Title: Saccharomyces cerevisiae ATG1 Serine/threonine-protein kinase ATG1

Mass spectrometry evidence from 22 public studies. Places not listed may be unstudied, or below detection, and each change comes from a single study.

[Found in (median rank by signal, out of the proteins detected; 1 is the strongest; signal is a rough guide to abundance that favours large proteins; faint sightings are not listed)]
* cultured cells | #2200 of 3700 (12 studies, middle half 1900 to 2500)

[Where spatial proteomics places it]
* cytosol | yeast cells

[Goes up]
* tunicamycin (4 h) vs untreated, in wild-type Saccharomyces cerevisiae cells grown in SCD medium: quantified only in WT tunicamycin 4 h (n=4)
* tunicamycin (4 h) vs untreated, in rpn4 deletion cells, in wild-type Saccharomyces cerevisiae cells grown in SCD medium: quantified only in rpn4 tunicamycin 4 h (n=4)
* rrp6 deletion vs wild type, both naive, in Saccharomyces cerevisiae BY4741 rrp6 deletion cells vs Saccharomyces cerevisiae BY4741 wild-type cells: 1.7× (n=4)
* 2 ug/ml tunicamycin (3 h) vs untreated, in whole-cell homogenate of Saccharomyces cerevisiae (strain SSY122) cells grown in SCD medium: quantified only in tunicamycin (n=3)

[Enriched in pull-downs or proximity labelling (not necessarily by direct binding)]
* HA-PUB1 WT pull-down vs background control pull-down, in anti-HA pull-downs from Saccharomyces cerevisiae cell lysates: 4.1× (n=5)
* eGFP-Atg8 pull-down (wild-type Ede1) vs untagged control, in anti-GFP pull-downs from rapamycin-treated Saccharomyces cerevisiae cells: 2.4× (n=4)
* eGFP-Atg8 pull-down (Ede1 AIM mutant) vs untagged control, in anti-GFP pull-downs from rapamycin-treated Saccharomyces cerevisiae cells: 3.3× (n=4)
* eGFP-Atg8 pull-down vs untagged control, in anti-GFP pull-downs from rapamycin-treated Saccharomyces cerevisiae cells: 4.2× (n=4)
* Atg1-3GFP pull-down vs GFP alone, in anti-GFP pull-downs from phosphate-starved (8 h) Saccharomyces cerevisiae cells: 1100× (n=4)
* Atg11-3GFP pull-down vs GFP alone, in anti-GFP pull-downs from phosphate-starved (8 h) Saccharomyces cerevisiae cells: 110× (n=4)
* Atg1-3GFP pull-down in atg11 deletion cells vs GFP alone, in anti-GFP pull-downs from phosphate-starved (8 h) Saccharomyces cerevisiae cells: 2900× (n=4)
* GFP-Atg11 pull-down vs GFP alone, in anti-GFP pull-downs from phosphate-starved Saccharomyces cerevisiae cells: quantified only in Atg11 with Pho81 (n=4)
* DestniID-Odc1 proximity labeling vs empty-vector control, in streptavidin pull-downs of desthiobiotin-labeled proteins from Saccharomyces cerevisiae cells: quantified only in DestniID-Odc1 (n=3)

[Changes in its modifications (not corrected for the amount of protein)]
* S375 phosphorylation (P53104): nitrogen starvation vs exponential growth, wild type, in Saccharomyces cerevisiae wild-type cells grown in synthetic dextrose complete medium: 3.8× higher (n=6)
* S384 phosphorylation (P53104): nitrogen starvation vs exponential growth, wild type, in Saccharomyces cerevisiae wild-type cells grown in synthetic dextrose complete medium: 3.9× higher (n=6)
* S390 phosphorylation (P53104): starvation vs exponential growth, in Saccharomyces cerevisiae BY4741 cells: 4.7× higher (n=2)
* S418 phosphorylation (P53104): rapamycin for 1 h vs untreated, in npr1 deletion cells, in Saccharomyces cerevisiae cells grown in synthetic dextrose complete medium: 3.2× higher (n=3)
* S418 phosphorylation (P53104): nitrogen starvation vs exponential growth, wild type, in Saccharomyces cerevisiae wild-type cells grown in synthetic dextrose complete medium: 2.4× higher (n=6)
* S501 phosphorylation (P53104): nitrogen starvation vs exponential growth, wild type, in Saccharomyces cerevisiae wild-type cells grown in synthetic dextrose complete medium: 1.9× higher (n=6)
* S504 phosphorylation (P53104): nitrogen starvation vs exponential growth, wild type, in Saccharomyces cerevisiae wild-type cells grown in synthetic dextrose complete medium: 1.8× higher (n=6)
* S508 phosphorylation (P53104): nitrogen starvation vs exponential growth, wild type, in Saccharomyces cerevisiae wild-type cells grown in synthetic dextrose complete medium: 3.7× higher (n=6)
* S508 phosphorylation (P53104): starvation vs exponential growth, in Saccharomyces cerevisiae BY4741 cells: 5.2× higher (n=2)
* S515 phosphorylation (P53104): rapamycin for 1 h vs untreated, in npr1 deletion cells, in Saccharomyces cerevisiae cells grown in synthetic dextrose complete medium: 2.1× lower (n=3)
* S515 phosphorylation (P53104): starvation vs exponential growth, in Saccharomyces cerevisiae BY4741 cells: 2.6× lower (n=2)
* S517 phosphorylation (P53104): rapamycin for 1 h vs untreated, in npr1 deletion cells, in Saccharomyces cerevisiae cells grown in synthetic dextrose complete medium: 10× higher (n=3)
* S517 phosphorylation (P53104): nitrogen starvation vs exponential growth, wild type, in Saccharomyces cerevisiae wild-type cells grown in synthetic dextrose complete medium: 230× higher (n=6)
* S518 phosphorylation (P53104): nitrogen starvation vs exponential growth, wild type, in Saccharomyces cerevisiae wild-type cells grown in synthetic dextrose complete medium: 2.5× lower (n=6)
* S533 phosphorylation (P53104): rapamycin for 1 h vs untreated, in npr1 deletion cells, in Saccharomyces cerevisiae cells grown in synthetic dextrose complete medium: 5.1× higher (n=3)
* S533 phosphorylation (P53104): nitrogen starvation vs exponential growth, wild type, in Saccharomyces cerevisiae wild-type cells grown in synthetic dextrose complete medium: 3.3× higher (n=6)
* S635 phosphorylation (P53104): nitrogen starvation vs exponential growth, wild type, in Saccharomyces cerevisiae wild-type cells grown in synthetic dextrose complete medium: 2× higher (n=6)
* S635 phosphorylation (P53104): starvation vs exponential growth, in Saccharomyces cerevisiae BY4741 cells: 4.5× lower (n=2)
* S647 phosphorylation (P53104): 8 days of starvation vs exponential growth, both untreated, in Saccharomyces cerevisiae cells grown in SD medium: 3.8× higher (n=3)
* S647 phosphorylation (P53104): heat shock vs exponential growth, both untreated, in Saccharomyces cerevisiae cells grown in SD medium: 1.9× higher (n=3)
* S647 phosphorylation (P53104): nitrogen starvation vs exponential growth, wild type, in Saccharomyces cerevisiae wild-type cells grown in synthetic dextrose complete medium: 1.5× higher (n=6)
* S647 phosphorylation (P53104): starvation vs exponential growth, in Saccharomyces cerevisiae BY4741 cells: 1.9× higher (n=2)
* S666 phosphorylation (P53104): nitrogen starvation vs exponential growth, wild type, in Saccharomyces cerevisiae wild-type cells grown in synthetic dextrose complete medium: 2.2× lower (n=6)
* S677 phosphorylation (P53104): rapamycin for 1 h vs untreated, in npr1 deletion cells, in Saccharomyces cerevisiae cells grown in synthetic dextrose complete medium: 2.7× lower (n=3)
* S677 phosphorylation (P53104): nitrogen starvation vs exponential growth, wild type, in Saccharomyces cerevisiae wild-type cells grown in synthetic dextrose complete medium: 1.5× lower (n=6)
* S680 phosphorylation (P53104): rapamycin for 1 h vs untreated, in npr1 deletion cells, in Saccharomyces cerevisiae cells grown in synthetic dextrose complete medium: 4.3× lower (n=3)
* S683 phosphorylation (P53104): rapamycin for 1 h vs untreated, in npr1 deletion cells, in Saccharomyces cerevisiae cells grown in synthetic dextrose complete medium: 3.6× higher (n=3)
* T226 phosphorylation (P53104): nitrogen starvation vs exponential growth, wild type, in Saccharomyces cerevisiae wild-type cells grown in synthetic dextrose complete medium: 3.5× higher (n=6)
* T534 phosphorylation (P53104): nitrogen starvation vs exponential growth, wild type, in Saccharomyces cerevisiae wild-type cells grown in synthetic dextrose complete medium: 3.6× higher (n=6)
* T667 phosphorylation (P53104): rapamycin for 1 h vs untreated, in npr1 deletion cells, in Saccharomyces cerevisiae cells grown in synthetic dextrose complete medium: 13× higher (n=3)
* T667 phosphorylation (P53104): nitrogen starvation vs exponential growth, wild type, in Saccharomyces cerevisiae wild-type cells grown in synthetic dextrose complete medium: 4.1× higher (n=6)